**Atad3a (ATPase family AAA domain-containing protein 3A) in Mus musculus [Q925I1] (entries 1 to 226 of 452)**

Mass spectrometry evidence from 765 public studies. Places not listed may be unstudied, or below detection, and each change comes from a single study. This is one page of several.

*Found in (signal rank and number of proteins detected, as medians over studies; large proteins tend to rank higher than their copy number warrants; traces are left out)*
• gastric epithelial cells; rank 180 of 4400 (1 study)
• colon epithelium (Mus musculus with Citrobacter rodentium); rank 240 of 6300 (1 study)
• MH22a cells; rank 280 of 6300 (1 study)
• activated CD4+ T cells; rank 260 of 4600 (2 studies, 220 to 300)
• NSC-34 cells; rank 440 of 6300 (1 study)
• cultured hippocampal neurons; rank 400 of 4400 (1 study)
• B16-F10 cells; rank 560 of 7400 (1 study)
• lymph node T cells; rank 550 of 7000 (1 study)
• diaphragm; rank 520 of 6100 (1 study)
• kidney tubules; rank 530 of 6100 (2 studies, 520 to 530)
• thalamus; rank 660 of 8800 (1 study)
• right ventricle; rank 510 of 4800 (4 studies, 380 to 670)
• Y1 cells; rank 430 of 3400 (1 study)
• left ventricle; rank 510 of 4700 (6 studies, 400 to 860)
• N9 microglia; rank 610 of 6300 (1 study)
• proximal colon; rank 600 of 5900 (1 study)
• distal colon; rank 640 of 6000 (1 study)
• brown adipose tissue; rank 510 of 3800 (12 studies, middle half 360 to 610)
• intestinal crypt (Paneth cell-enriched); rank 260 of 1000 (1 study)
• spermatogonia; rank 650 of 5900 (2 studies, 550 to 740)
• colon epithelial cells; rank 580 of 4700 (5 studies, 460 to 1700)
• intestinal organoids; rank 580 of 4600 (3 studies, 530 to 940)
• Purkinje cells; rank 440 of 2600 (1 study)
• Hoxb8-FL cells; rank 450 of 2600 (1 study)
• ileum; rank 690 of 6100 (1 study)
• spinal cord stem cell cultures; rank 620 of 4900 (1 study)
• spermatocytes; rank 750 of 7000 (1 study)
• cardiomyocytes; rank 390 of 1800 (3 studies, 350 to 510)
• blood progenitor cells; rank 850 of 8300 (1 study)
• adipose tissue; rank 760 of 6500 (1 study)
• heart left ventricle; rank 510 of 2900 (7 studies, 180 to 730)
• Neuro-2a cells; rank 570 of 3500 (3 studies, 400 to 650)
• primary myoblasts; rank 680 of 5000 (2 studies, 580 to 790)
• hematopoietic progenitor cells; rank 800 of 6600 (1 study)
• Th17 cells; rank 670 of 4600 (2 studies, 370 to 970)
• intestinal villus; rank 320 of 1000 (1 study)
• intestinal crypts; rank 610 of 3800 (2 studies, 420 to 810)
• activated splenocytes; rank 720 of 5000 (1 study)
• KP-1 cells; rank 620 of 3600 (1 study)
• E0771 cells; rank 810 of 6000 (1 study)
• LLC cells; rank 770 of 5500 (1 study)
• hepatoma cells; rank 970 of 8600 (1 study)
• hematopoietic stem cells; rank 740 of 4900 (2 studies, 620 to 860)
• hepatocytes; rank 770 of 5300 (4 studies, 560 to 1500)
• BV-2 cells; rank 830 of 6000 (3 studies, 700 to 1700)
• spinal cord neural stem cells; rank 780 of 5400 (1 study)
• activated B cells; rank 950 of 7800 (2 studies, 740 to 1200)
• kidney; rank 760 of 4800 (28 studies, middle half 520 to 920)
• left atrium; rank 800 of 5300 (2 studies, 750 to 850)
• gastruloids; rank 790 of 5000 (1 study)
• embryo head; rank 960 of 7400 (1 study)
• small intestine epithelium; rank 750 of 4200 (2 studies, 700 to 790)
• bone marrow inflammatory monocytes; rank 940 of 6700 (1 study)
• fetal liver HSPCs; rank 710 of 3800 (1 study)
• IMG microglial cells; rank 1000 of 7700 (2 studies, 860 to 1200)
• right atrium; rank 880 of 5500 (2 studies, 800 to 960)
• naive CD4+ T cells; rank 750 of 3800 (3 studies, 290 to 1400)
• heart; rank 720 of 3500 (34 studies, middle half 490 to 950)
• extensor digitorum longus muscle; rank 710 of 3400 (2 studies, 570 to 860)
• intestinal smooth muscle; rank 380 of 960 (1 study)
• prefrontal cortex; rank 940 of 5600 (4 studies, 860 to 940)
• forebrain; rank 1100 of 7600 (1 study)
• ML-1 cells; rank 1100 of 7000 (1 study)
• intestinal epithelial cells; rank 1100 of 7300 (1 study)
• primary neurons; rank 1200 of 9200 (1 study)
• liver; rank 880 of 4500 (89 studies, middle half 620 to 1100)
• reprogrammed hepatocytes; rank 810 of 3800 (1 study)
• embryonic stem cells; rank 930 of 4900 (26 studies, middle half 780 to 1300)
• hippocampal neurons; rank 1100 of 7300 (2 studies)
• muscle; rank 790 of 3500 (2 studies, 520 to 1100)
• MEF cells; rank 950 of 5100 (1 study)
• primary hepatocytes; rank 960 of 4900 (2 studies, 750 to 1200)
• somites; rank 1200 of 7500 (1 study)
• cardiac outflow tract; rank 1100 of 6200 (1 study)
• anterior presomitic mesoderm; rank 1200 of 7500 (1 study)
• pancreatic epithelial cells; rank 1000 of 5400 (1 study)
• T-cell blasts; rank 890 of 4100 (1 study)
• B16 cells; rank 1000 of 5600 (1 study)
• skeletal muscle fibers; rank 530 of 1500 (3 studies, 410 to 750)
• LM3 cells; rank 1100 of 5800 (1 study)
• hypothalamus; rank 1100 of 6200 (6 studies, 280 to 1800)
• fibroblasts; rank 1100 of 6400 (2 studies, 960 to 1300)
• neuroblastoma tumor; rank 1300 of 8200 (2 studies, 980 to 1600)
• spleen B cells; rank 1100 of 5900 (2 studies, 960 to 1200)
• cytotoxic T cells; rank 1200 of 6600 (5 studies, 990 to 1300)
• head; rank 1100 of 5800 (1 study)
• preCFU-E bone marrow progenitors; rank 970 of 4400 (1 study)
• embryo; rank 1100 of 5400 (2 studies, 880 to 1300)
• jejunum; rank 1100 of 5400 (3 studies, 1100 to 2100)
• mini-oocytes; rank 1200 of 6000 (1 study)
• Th2 cells; rank 1300 of 7200 (2 studies, 750 to 1800)
• posterior presomitic mesoderm; rank 1300 of 7400 (1 study)
• glomerulus; rank 1100 of 5100 (4 studies, 640 to 1600)
• heart infarct border zone; rank 820 of 2900 (1 study)
• KPK cells; rank 930 of 3700 (1 study)
• pancreas; rank 1300 of 7000 (3 studies, 1000 to 1400)
• brain; rank 1100 of 5000 (42 studies, middle half 850 to 1500)
• sublingual gland; rank 960 of 3900 (1 study)
• soleus muscle; rank 1100 of 4800 (5 studies, 500 to 1300)
• ovary; rank 1300 of 6900 (2 studies, 1200 to 1400)
• submandibular gland; rank 980 of 3900 (1 study)
• liver-recruited macrophages; rank 1100 of 4600 (1 study)
• tenocytes; rank 1300 of 6200 (1 study)
• pluripotent stem cells; rank 1300 of 7000 (1 study)
• cortical astrocytes; rank 1300 of 6500 (1 study)
• RAW264.7 cells; rank 1200 of 5100 (4 studies, 770 to 1300)
• marginal zone B cells; rank 1100 of 4900 (1 study)
• splenic marginal zone B cells; rank 1100 of 4900 (1 study)
• pre-B cells; rank 900 of 3100 (1 study)
• NCU10K cells; rank 980 of 3600 (1 study)
• osteoclasts; rank 960 of 3400 (1 study)
• CGR8 cells; rank 1300 of 6000 (1 study)
• embryonic cerebral cortex; rank 1300 of 6200 (2 studies, 830 to 1800)
• neural stem cells; rank 1000 of 3600 (4 studies, 780 to 2000)
• natural killer cells; rank 1100 of 4600 (2 studies, 830 to 1400)
• striatum; rank 1300 of 5700 (7 studies, 600 to 2900)
• tibialis anterior muscle; rank 760 of 2000 (3 studies, 760 to 1100)
• CD4+ T cells; rank 1400 of 6600 (8 studies, middle half 1100 to 2100)
• colon (Mus musculus with Citrobacter rodentium); rank 1200 of 4700 (1 study)
• olfactory bulb; rank 1000 of 3600 (3 studies, 1000 to 2800)
• femur; rank 1400 of 6200 (1 study)
• preMegE bone marrow progenitors; rank 1100 of 4200 (1 study)
• mixed forebrain culture; rank 1000 of 3300 (1 study)
• alveolar type 2 cells; rank 1100 of 3700 (1 study)
• C2C12 myotubes; rank 1300 of 5300 (2 studies, 950 to 1600)
• GT1-7 cells; rank 1100 of 4200 (1 study)
• T cells; rank 1400 of 6100 (3 studies, 410 to 2100)
• large intestine; rank 1500 of 7300 (1 study)
• retinal progenitor cells; rank 1200 of 4700 (1 study)
• pancreatic cancer organoids; rank 1300 of 5100 (1 study)
• muscle-tendon junction; rank 1000 of 3400 (1 study)
• cortical neurons; rank 1300 of 5500 (7 studies, 400 to 2500)
• gonadal white adipocytes; rank 1600 of 7600 (1 study)
• CD8+ T cells; rank 1500 of 6500 (15 studies, middle half 670 to 1500)
• immortalized macrophages; rank 1100 of 3400 (2 studies, 930 to 1200)
• induced regulatory T cells; rank 1100 of 3800 (1 study)
• small intestine; rank 1400 of 6000 (2 studies, 970 to 1900)
• peritoneal exudate cells; rank 1300 of 4700 (1 study)
• AML cells; rank 1400 of 5600 (1 study)
• cancer-associated fibroblasts; rank 1400 of 5500 (1 study)
• gonadal adipose tissue; rank 1500 of 6400 (1 study)
• forearm bone; rank 1500 of 6400 (1 study)
• cerebral cortex; rank 1300 of 4800 (14 studies, middle half 1000 to 1500)
• B cells; rank 1400 of 6000 (3 studies, 490 to 1900)
• epididymal white adipose tissue; rank 1300 of 4600 (4 studies, 790 to 2200)
• muscle satellite cells; rank 980 of 2700 (1 study)
• EpH4 cells; rank 810 of 1800 (1 study)
• round spermatids; rank 1500 of 6100 (2 studies, 1200 to 1800)
• ventral tegmental area; rank 1100 of 3200 (1 study)
• corpus callosum; rank 1400 of 5100 (2 studies, 600 to 2100)
• CLU177 cells; rank 1200 of 4100 (1 study)
• liver sinusoidal endothelial cells; rank 1600 of 6500 (1 study)
• sperm; rank 1300 of 4200 (3 studies, 1100 to 1400)
• dorsal root ganglion macrophages; rank 840 of 1900 (1 study)
• kidney glomerulus; rank 1800 of 8800 (1 study)
• pelvis; rank 1500 of 6100 (1 study)
• Ba/F3 cells; rank 1400 of 4900 (3 studies, 760 to 1600)
• naive CD8+ T cells; rank 1400 of 4700 (2 studies, 1200 to 1500)
• stomach; rank 1700 of 7700 (3 studies, 1300 to 1800)
• blood basophils; rank 1200 of 3700 (1 study)
• triceps brachii muscle; rank 900 of 2000 (1 study)
• embryonic fibroblasts; rank 1400 of 5000 (23 studies, middle half 1200 to 1900)
• small cell lung cancer cells; rank 1500 of 5700 (1 study)
• preosteoclasts; rank 1500 of 5600 (1 study)
• inhibitory forebrain neurons; rank 1200 of 3800 (1 study)
• hippocampus; rank 1300 of 4300 (37 studies, middle half 870 to 1500)
• spleen; rank 1600 of 6300 (12 studies, middle half 1500 to 1800)
• testis; rank 1500 of 5200 (9 studies, middle half 800 to 1700)
• bone marrow-derived macrophages; rank 1600 of 6100 (9 studies, middle half 1300 to 2100)
• circle of Willis; rank 1300 of 4000 (1 study)
• late 2-cell embryo; rank 1500 of 5200 (2 studies, 940 to 2100)
• γδT17 cells; rank 1600 of 6100 (1 study)
• forebrain excitatory neurons; rank 1400 of 4700 (1 study)
• gastrocnemius muscle; rank 1200 of 3400 (5 studies, 1000 to 1400)
• neural retina; rank 1700 of 6200 (2 studies, 1600 to 1800)
• RAW264.7 cells (Mus musculus with Streptococcus suis); rank 1100 of 2800 (1 study)
• blastocyst; rank 1400 of 4300 (4 studies, 1000 to 1500)
• splenic red pulp macrophages; rank 1700 of 6400 (1 study)
• kidney (Mus musculus with Mouse kidney parvovirus); rank 970 of 2100 (1 study)
• brain endothelial cells; rank 1400 of 4300 (5 studies, 810 to 2200)
• C2C12 cells; rank 1700 of 6100 (2 studies, 1500 to 1900)
• podocytes; rank 1600 of 5500 (2 studies, 1500 to 1700)
• spinal cord macrophages; rank 2000 of 8400 (1 study)
• immortalized bone marrow-derived macrophages; rank 1400 of 4400 (5 studies, 970 to 2800)
• cecum; rank 1400 of 4200 (1 study)
• dentate gyrus; rank 1500 of 4700 (1 study)
• subcutaneous white adipose tissue; rank 1700 of 6100 (3 studies, 1400 to 2000)
• glomeruli; rank 2200 of 9700 (1 study)
• leukemia stem cells; rank 1700 of 6100 (2 studies, 1400 to 2000)
• J774A.1 cells; rank 1700 of 5900 (1 study)
• retina; rank 1500 of 4500 (11 studies, middle half 1000 to 1900)
• tail tendon; rank 1100 of 2300 (1 study)
• cerebellum; rank 1400 of 3600 (11 studies, middle half 1200 to 1700)
• full-grown oocytes; rank 1400 of 3800 (2 studies, 1300 to 1500)
• peritoneal mast cells; rank 1600 of 4700 (1 study)
• brainstem; rank 1600 of 5000 (2 studies)
• late 1-cell embryo; rank 1700 of 5200 (2 studies, 1100 to 2200)
• skeletal muscle; rank 1300 of 3300 (13 studies, middle half 900 to 1500)
• thymus; rank 2100 of 7800 (3 studies, 1600 to 2300)
• intestine; rank 1800 of 6000 (4 studies, 460 to 2700)
• Pfa1 cells; rank 1500 of 4100 (1 study)
• lung fibroblasts; rank 2000 of 7100 (1 study)
• pancreatic islets; rank 2000 of 7200 (4 studies, 1900 to 2100)
• bone marrow; rank 1600 of 4400 (4 studies, 940 to 2300)
• bEnd.3 cells; rank 1700 of 5300 (2 studies, 1200 to 2300)
• motor cortex; rank 1100 of 2100 (1 study)
• MutuDC cells; rank 1900 of 6400 (1 study)
• mesangial cells; rank 1400 of 3500 (1 study)
• thoracic aorta; rank 2200 of 7900 (1 study)
• subcutaneous adipose tissue; rank 1900 of 6200 (2 studies, 1300 to 2600)
• MII oocytes; rank 1800 of 5200 (2 studies, 1300 to 2300)
• skin; rank 1800 of 5400 (2 studies, 1600 to 2100)
• NIH-3T3 cells; rank 1700 of 4900 (7 studies, 950 to 2300)
• aorta; rank 1700 of 4400 (3 studies, 1500 to 2200)
• calvaria; rank 1700 of 4600 (1 study)
• colon; rank 1500 of 3700 (10 studies, middle half 1200 to 1700)
• cerebral microvessels; rank 1200 of 2300 (1 study)
• bone marrow-derived dendritic cells; rank 1400 of 2900 (2 studies, 1200 to 1500)
• spinal cord; rank 1400 of 3300 (4 studies, 1000 to 1800)
• Paneth cells; rank 1700 of 4600 (1 study)
• tendon; rank 1500 of 3600 (1 study)
• mIMCD-3 cells; rank 1800 of 5100 (2 studies, 1400 to 2200)
• skin fibroblasts; rank 1900 of 5400 (1 study)
• visceral adipose tissue; rank 2000 of 6300 (2 studies, 1500 to 2600)
• peritoneal macrophages; rank 2100 of 6800 (1 study)
• lung tumor; rank 1900 of 5500 (1 study)